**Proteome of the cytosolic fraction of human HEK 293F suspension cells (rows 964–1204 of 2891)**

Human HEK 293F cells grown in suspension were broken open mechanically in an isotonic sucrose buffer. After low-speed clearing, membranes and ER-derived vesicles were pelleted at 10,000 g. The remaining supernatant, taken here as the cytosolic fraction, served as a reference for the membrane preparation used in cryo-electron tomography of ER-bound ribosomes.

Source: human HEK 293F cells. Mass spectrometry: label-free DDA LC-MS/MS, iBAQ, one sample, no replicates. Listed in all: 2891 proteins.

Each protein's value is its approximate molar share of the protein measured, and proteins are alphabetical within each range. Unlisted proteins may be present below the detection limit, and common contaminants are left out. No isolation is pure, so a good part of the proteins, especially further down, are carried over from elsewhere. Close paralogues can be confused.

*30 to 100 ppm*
ACTN1 – Alpha-actinin-1  known location: cytoplasm and cytoskeleton
ACTR1B – Beta-centractin  known location: cytoplasm and cytoskeleton
AHCYL1 – S-adenosylhomocysteine hydrolase-like protein 1  known location: endoplasmic reticulum and cytoplasm
AKT1S1 – Proline-rich AKT1 substrate 1  known location: cytoplasm and cytosol
ANXA2/ANXA2P2 – Annexin A2  known location: secreted and extracellular space
ANXA3 – Annexin A3
AP2B1 – AP-2 complex subunit beta  known location: cell membrane and membrane
AP2M1 – AP-2 complex subunit mu  known location: cell membrane and membrane
AP2S1 – AP-2 complex subunit sigma  known location: cell membrane and membrane
AP3M1 – AP-3 complex subunit mu-1  known location: Golgi and cytoplasmic vesicle membrane
AP3S1 – AP-3 complex subunit sigma-1  known location: Golgi and cytoplasmic vesicle membrane
ARL3 – ADP-ribosylation factor-like protein 3  known location: Golgi and cytoplasm
ARL8B – ADP-ribosylation factor-like protein 8B  known location: late endosome membrane and lysosome
ARMT1 – Damage-control phosphatase ARMT1
ARPC1A – Actin related protein 2/3 complex subunit 1A
ARPC5 – Actin-related protein 2/3 complex subunit 5  known location: cytoplasm and cytoskeleton
ASAH1 – Acid ceramidase  known location: lysosome and secreted
ASCC1 – Activating signal cointegrator 1 complex subunit 1  known location: nucleus
ASF1A – Histone chaperone ASF1A  known location: nucleus and chromosome
ATP6V1B2 – V-type proton ATPase subunit B, brain isoform  known location: apical cell membrane and melanosome
ATXN2L – Ataxin-2-like protein  known location: membrane and cytoplasm
BANF1 – Barrier-to-autointegration factor  known location: nucleus and chromosome
BDH2 – Dehydrogenase/reductase SDR family member 6  known location: cytoplasm
BZW2 – eIF5-mimic protein 1  known location: cytoplasm
CA2 – Carbonic anhydrase 2  known location: cytoplasm and cell membrane
CANX – Calnexin  known location: endoplasmic reticulum and mitochondrion
CAPN1 – Calpain-1 catalytic subunit  known location: cytoplasm and cell membrane
CARS1 – Cysteine--tRNA ligase, cytoplasmic  known location: cytoplasm
CBFB – Core-binding factor subunit beta  known location: nucleus
CCAR2 – Cell cycle and apoptosis regulator protein 2  known location: nucleus and cytoplasm
CDC42BPA – Serine/threonine-protein kinase MRCK alpha  known location: cytoplasm and cell projection
CDK4 – Cyclin-dependent kinase 4  known location: cytoplasm and nucleus
CDK6 – Cyclin-dependent kinase 6  known location: cytoplasm and nucleus
CKS1B – Cyclin-dependent kinases regulatory subunit 1
CMBL – Carboxymethylenebutenolidase homolog  known location: cytoplasm and cytosol
COPE – Coatomer subunit epsilon  known location: cytoplasm and Golgi
COPRS – Coordinator of PRMT5 and differentiation stimulator  known location: nucleus
COPS4 – COP9 signalosome complex subunit 4  known location: cytoplasm and nucleus
CPSF6 – Cleavage and polyadenylation specificity factor subunit 6  known location: nucleus and nucleoplasm
CRK – Adapter molecule crk  known location: cytoplasm and cell membrane
CSK – Tyrosine-protein kinase CSK  known location: cytoplasm and cell membrane
CSTF2 – Cleavage stimulation factor subunit 2  known location: nucleus
CUL4B – Cullin-4B  known location: cytoplasm and nucleus
CYB5B – Cytochrome b5 type B  known location: mitochondrion
DAZAP1 – DAZ-associated protein 1  known location: cytoplasm and nucleus
DBI – Acyl-CoA-binding protein  known location: endoplasmic reticulum and Golgi
DCP1A – mRNA-decapping enzyme 1A  known location: cytoplasm and p-body
DCPS – m7GpppX diphosphatase  known location: cytoplasm and nucleus
DCUN1D5 – DCN1-like protein 5  known location: nucleus and cytoplasm
DERL1 – Derlin-1  known location: endoplasmic reticulum
DNAJB6 – DnaJ homolog subfamily B member 6  known location: cytoplasm and perinuclear region
DNAJC21 – DnaJ homolog subfamily C member 21  known location: cytoplasm and nucleus
DPH5 – Diphthine methyl ester synthase
DYNC1LI2 – Cytoplasmic dynein 1 light intermediate chain 2  known location: cytoplasm and cytoskeleton
DYNLL2/DYNLL1 – Dynein light chain 2, cytoplasmic  known location: cytoplasm and cytoskeleton
ECHDC1 – Ethylmalonyl-CoA decarboxylase  known location: cytoplasm and cytosol
ECPAS – Proteasome adapter and scaffold protein ECM29  known location: endoplasmic reticulum and endosome
EDC4 – Enhancer of mRNA-decapping protein 4  known location: cytoplasm and p-body
EIF2B2 – Translation initiation factor eIF2B subunit beta  known location: cytoplasm and cytosol
EIF4A2 – Eukaryotic initiation factor 4A-II
ELP1 – Elongator complex protein 1  known location: cytoplasm and nucleus
EML4 – Echinoderm microtubule-associated protein-like 4  known location: cytoplasm and cytoskeleton
ERH – Enhancer of rudimentary homolog  known location: nucleus
ERP29 – Endoplasmic reticulum resident protein 29  known location: endoplasmic reticulum and melanosome
ERP44 – Endoplasmic reticulum resident protein 44  known location: endoplasmic reticulum
EXOSC2 – Exosome complex component RRP4  known location: cytoplasm and nucleus
EXOSC4 – Exosome complex component RRP41  known location: cytoplasm and nucleus
EXOSC9 – Exosome complex component RRP45  known location: cytoplasm and nucleus
FAM3C – Protein FAM3C  known location: secreted and cytoplasmic vesicle
FBXO22 – F-box only protein 22  known location: cytoplasm and nucleus
FERMT2 – Fermitin family homolog 2  known location: cytoplasm and cell cortex
FTL – Ferritin light chain  known location: cytoplasmic vesicle and autophagosome
GALE – UDP-glucose 4-epimerase
GALM – Galactose mutarotase  known location: cytoplasm
GAMT – Guanidinoacetate N-methyltransferase
GAPVD1 – GTPase-activating protein and VPS9 domain-containing protein 1  known location: membrane and endosome
GCN1 – Stalled ribosome sensor GCN1  known location: cytoplasm
GDPD1 – Lysophospholipase D GDPD1  known location: cytoplasm and membrane
GET3 – ATPase GET3  known location: cytoplasm and endoplasmic reticulum
GINS3 – DNA replication complex GINS protein PSF3  known location: nucleus and chromosome
GNL1 – Guanine nucleotide-binding protein-like 1
GPHN – Gephyrin  known location: postsynaptic cell membrane and cell membrane
GPN1 – GPN-loop GTPase 1  known location: cytoplasm and nucleus
GPX4 – Phospholipid hydroperoxide glutathione peroxidase GPX4  known location: mitochondrion and cytoplasm
GRWD1 – Glutamate-rich WD repeat-containing protein 1  known location: nucleus and nucleolus
GSN – Gelsolin  known location: cytoplasm and cytoskeleton
GTPBP1 – GTP-binding protein 1  known location: cytoplasm
HAGH – Hydroxyacylglutathione hydrolase, mitochondrial  known location: mitochondrion and cytoplasm
HNRNPUL2 – Heterogeneous nuclear ribonucleoprotein U-like protein 2  known location: nucleus
HSPB1 – Heat shock protein beta-1  known location: cytoplasm and nucleus
HSPBP1 – Hsp70-binding protein 1
HUWE1 – E3 ubiquitin-protein ligase HUWE1  known location: cytoplasm and nucleus
HYPK – Huntingtin-interacting protein K  known location: nucleus and cytoplasm
IRGQ – Immunity-related GTPase family Q protein  known location: lysosome and cytoplasmic vesicle
IST1 – IST1 homolog  known location: cytoplasmic vesicle and cytoplasm
KHDRBS1 – KH domain-containing, RNA-binding, signal transduction-associated protein 1  known location: nucleus and cytoplasm
LAMTOR4 – Ragulator complex protein LAMTOR4  known location: lysosome
LANCL1 – Glutathione S-transferase LANCL1  known location: cytoplasm and cell membrane
LARP1 – La-related protein 1  known location: cytoplasm and cytoplasmic granule
LIN28B – Protein lin-28 homolog B  known location: nucleus and nucleolus
LSM12 – Protein LSM12  known location: cytoplasm
LSM2 – U6 snRNA-associated Sm-like protein LSm2  known location: nucleus
LTV1 – Protein LTV1 homolog  known location: cytoplasm
LUC7L3 – Luc7-like protein 3  known location: nucleus
MAN1A2 – Mannosyl-oligosaccharide 1,2-alpha-mannosidase IB  known location: Golgi
MAPK3 – Mitogen-activated protein kinase 3  known location: cytoplasm and nucleus
MCTS1 – Malignant T-cell-amplified sequence 1  known location: cytoplasm
METAP2 – Methionine aminopeptidase 2  known location: cytoplasm
MLF2 – Myeloid leukemia factor 2  known location: cytoplasm and nucleus
MLST8 – Target of rapamycin complex subunit LST8  known location: lysosome and cytoplasm
MOV10 – Helicase MOV-10  known location: cytoplasm and p-body
MRE11 – Double-strand break repair protein MRE11  known location: nucleus and chromosome
MRI1 – Methylthioribose-1-phosphate isomerase  known location: nucleus and cytoplasm
MSRB2 – Methionine-R-sulfoxide reductase B2, mitochondrial  known location: mitochondrion
MTR – Methionine synthase  known location: cytoplasm
MYDGF – Myeloid-derived growth factor  known location: secreted and endoplasmic reticulum
NCAPD2 – Condensin complex subunit 1  known location: nucleus and cytoplasm
NCAPG – Condensin complex subunit 3  known location: nucleus and cytoplasm
NCBP1 – Nuclear cap-binding protein subunit 1  known location: nucleus and cytoplasm
NDRG3 – Protein NDRG3
NECAP2 – Adaptin ear-binding coat-associated protein 2  known location: cytoplasmic vesicle and clathrin-coated vesicle membrane
NHLRC2 – NHL repeat-containing protein 2  known location: cytoplasm and cytosol
NIF3L1 – NIF3-like protein 1  known location: cytoplasm and nucleus
NOSIP – Nitric oxide synthase-interacting protein  known location: cytoplasm and nucleus
NPM3 – Nucleoplasmin-3  known location: nucleus and nucleolus
NTMT1 – N-terminal Xaa-Pro-Lys N-methyltransferase 1  known location: nucleus
NUDCD3 – NudC domain-containing protein 3
NUP93 – Nuclear pore complex protein Nup93  known location: nucleus and nuclear pore complex
NXN – Nucleoredoxin  known location: cytoplasm and cytosol
PABPN1 – Polyadenylate-binding protein 2  known location: nucleus and cytoplasm
PAPSS2 – Bifunctional 3'-phosphoadenosine 5'-phosphosulfate synthase 2
PBK – Lymphokine-activated killer T-cell-originated protein kinase
PDHX – Pyruvate dehydrogenase protein X component, mitochondrial  known location: mitochondrion
PDLIM5 – PDZ and LIM domain protein 5  known location: postsynaptic density and presynapse
PDXK – Pyridoxal kinase  known location: cytoplasm and cytosol
POLDIP3 – Polymerase delta-interacting protein 3  known location: nucleus and cytoplasm
POLR1C – DNA-directed RNA polymerases I and III subunit RPAC1  known location: nucleus and nucleolus
PPIE – Peptidyl-prolyl cis-trans isomerase E  known location: nucleus
PPP1CC – Serine/threonine-protein phosphatase PP1-gamma catalytic subunit  known location: cytoplasm and nucleus
PPP1R7 – Protein phosphatase 1 regulatory subunit 7  known location: nucleus
PPP1R8 – Nuclear inhibitor of protein phosphatase 1  known location: nucleus and cytoplasm
PPP3CA – Protein phosphatase 3 catalytic subunit alpha  known location: cytoplasm and cell membrane
PPP4C – Serine/threonine-protein phosphatase 4 catalytic subunit  known location: cytoplasm and nucleus
PPP4R3A – Serine/threonine-protein phosphatase 4 regulatory subunit 3A  known location: cytoplasm and cytoskeleton
PRIM2 – DNA primase large subunit
PRKACA – cAMP-dependent protein kinase catalytic subunit alpha  known location: cytoplasm and cell membrane
PRKAG1 – 5'-AMP-activated protein kinase subunit gamma-1
PRMT3 – Protein arginine N-methyltransferase 3  known location: cytoplasm and cytosol
PRPF8 – Pre-mRNA-processing-splicing factor 8  known location: nucleus
PSME1 – Proteasome activator complex subunit 1
PSME3IP1 – PSME3-interacting protein  known location: nucleus
PSMF1 – Proteasome inhibitor PI31 subunit  known location: cytoplasm and endoplasmic reticulum
PTPA – Serine/threonine-protein phosphatase 2A activator  known location: cytoplasm and nucleus
PYGB – Glycogen phosphorylase, brain form
QRICH1 – Transcriptional regulator QRICH1  known location: nucleus and cytoplasm
RAB1B – Ras-related protein Rab-1B  known location: cytoplasm and membrane
RAB4A – Ras-related protein Rab-4A  known location: membrane and cytoplasm
RAB5A – Ras-related protein Rab-5A  known location: cell membrane and early endosome membrane
RAB8A – Ras-related protein Rab-8A  known location: cell membrane and Golgi
RAD23A – UV excision repair protein RAD23 homolog A  known location: nucleus
RAP1A – Ras-related protein Rap-1A  known location: cell membrane and cytoplasm
RBM3 – RNA-binding protein 3  known location: nucleus and cytoplasm
RBM4/RBM4B – RNA-binding protein 4  known location: nucleus and nucleolus
RBP1 – Retinol-binding protein 1  known location: cytoplasm and lipid droplet
RDX – Radixin  known location: cell membrane and cytoplasm
RELA – Transcription factor p65  known location: nucleus and cytoplasm
RFC5 – Replication factor C subunit 5  known location: nucleus
RPAP3 – RNA polymerase II-associated protein 3
RPS17 – Small ribosomal subunit protein eS17  known location: cytoplasm and nucleus
RPS6KA3 – Ribosomal protein S6 kinase alpha-3  known location: nucleus and cytoplasm
RTCA – RNA 3'-terminal phosphate cyclase  known location: nucleus and nucleoplasm
RTF2 – Replication termination factor 2  known location: chromosome
S100A10 – Protein S100-A10
SAMHD1 – Deoxynucleoside triphosphate triphosphohydrolase SAMHD1  known location: nucleus and chromosome
SAR1B – Small COPII coat GTPase SAR1B  known location: endoplasmic reticulum and Golgi
SARNP – SAP domain-containing ribonucleoprotein  known location: nucleus
SCAMP3 – Secretory carrier-associated membrane protein 3  known location: membrane
SDSL – Serine dehydratase-like
SEC13 – Protein SEC13 homolog  known location: cytoplasmic vesicle and copii-coated vesicle membrane
SEC31A – Protein transport protein Sec31A  known location: cytoplasm and cytoplasmic vesicle
SEPHS1 – Selenide, water dikinase 1  known location: cell membrane and nucleus
SEPTIN9 – Septin-9  known location: cytoplasm and cytoskeleton
SF1 – Splicing factor 1  known location: nucleus
SF3B1 – Splicing factor 3B subunit 1  known location: nucleus
SF3B2 – Splicing factor 3B subunit 2  known location: nucleus
SHMT1 – Serine hydroxymethyltransferase, cytosolic  known location: cytoplasm
SHTN1 – Shootin-1  known location: perikaryon and cell projection
SLK – STE20-like serine/threonine-protein kinase  known location: cytoplasm
SMN1 – Survival motor neuron protein  known location: nucleus and gem
SNCA – Alpha-synuclein  known location: cytoplasm and membrane
SNX6 – Sorting nexin-6  known location: early endosome and early endosome membrane
SPTAN1 – Spectrin alpha chain, non-erythrocytic 1
SRP54 – Signal recognition particle subunit SRP54  known location: nucleus and cytoplasm
SRP72 – Signal recognition particle subunit SRP72  known location: cytoplasm and endoplasmic reticulum
SRRT – Serrate RNA effector molecule homolog  known location: nucleus and nucleoplasm
SRSF11 – Serine/arginine-rich splicing factor 11  known location: nucleus
SRSF7 – Serine/arginine-rich splicing factor 7  known location: nucleus and cytoplasm
SSRP1 – FACT complex subunit SSRP1  known location: nucleus and nucleolus
STAT1 – Signal transducer and activator of transcription 1-alpha/beta  known location: cytoplasm and nucleus
STAT3 – Signal transducer and activator of transcription 3  known location: cytoplasm and nucleus
SUMO1/SUMO1P1 – Small ubiquitin-related modifier 1  known location: nucleus and cytoplasm
SUPT5H – Transcription elongation factor SPT5  known location: nucleus
SURF2 – Surfeit locus protein 2
TAX1BP3 – Tax1-binding protein 3  known location: cytoplasm and nucleus
TBCA – Tubulin-specific chaperone A  known location: cytoplasm and cytoskeleton
TBCD – Tubulin-specific chaperone D  known location: cell junction and tight junction
TBL1XR1/TBL1Y/TBL1X – F-box-like/WD repeat-containing protein TBL1XR1  known location: nucleus
THOP1 – Thimet oligopeptidase  known location: cytoplasm
TIPRL – TIP41-like protein  known location: cytoplasm
TMA16 – Translation machinery-associated protein 16  known location: nucleus
TMED2 – Transmembrane emp24 domain-containing protein 2  known location: cytoplasmic vesicle membrane and cytoplasmic vesicle
TMED9 – Transmembrane emp24 domain-containing protein 9  known location: endoplasmic reticulum and Golgi
TMEM106B – Transmembrane protein 106B  known location: late endosome membrane and lysosome
TPD52L1 – Tumor protein D53
TPR – Nucleoprotein TPR  known location: nucleus and nuclear pore complex
TRA2B – Transformer-2 protein homolog beta  known location: nucleus
TSNAX – Translin-associated protein X  known location: cytoplasm and perinuclear region
TSR1 – Pre-rRNA-processing protein TSR1 homolog  known location: nucleus and nucleolus
TUBB3 – Tubulin beta-3 chain  known location: cytoplasm and cytoskeleton
TXNDC12 – Thioredoxin domain-containing protein 12  known location: endoplasmic reticulum
TXNDC5 – Thioredoxin domain-containing protein 5  known location: endoplasmic reticulum
TXNDC9 – Thioredoxin domain-containing protein 9  known location: cytoplasm and nucleus
UBA3 – NEDD8-activating enzyme E1 catalytic subunit
UBA5 – Ubiquitin-like modifier-activating enzyme 5  known location: cytoplasm and nucleus
UBE2G1 – Ubiquitin-conjugating enzyme E2 G1
UBE2O – (E3-independent) E2 ubiquitin-conjugating enzyme  known location: cytoplasm and nucleus
UBE2R2 – Ubiquitin-conjugating enzyme E2 R2
UBE2T – Ubiquitin-conjugating enzyme E2 T  known location: nucleus
UBFD1 – Ubiquitin domain-containing protein UBFD1
UBQLN2 – Ubiquilin-2  known location: cytoplasm and nucleus
UFM1 – Ubiquitin-fold modifier 1  known location: nucleus and cytoplasm
UNC45A – Protein unc-45 homolog A  known location: cytoplasm and perinuclear region
URM1 – Ubiquitin-related modifier 1  known location: cytoplasm
USP10 – Ubiquitin carboxyl-terminal hydrolase 10  known location: cytoplasm and nucleus
USP9X – Ubiquitin carboxyl-terminal hydrolase 9X  known location: cytoplasm and cytosol
VPS4B – Vacuolar protein sorting-associated protein 4B  known location: late endosome membrane
XPO7 – Exportin-7  known location: cytoplasm and nucleus
YIPF5 – Protein YIPF5  known location: endoplasmic reticulum and Golgi
YKT6 – Synaptobrevin homolog YKT6  known location: cytoplasm and cytosol
ZFR – Zinc finger RNA-binding protein  known location: nucleus and cytoplasm
ZYX – Zyxin  known location: cytoplasm and cytoskeleton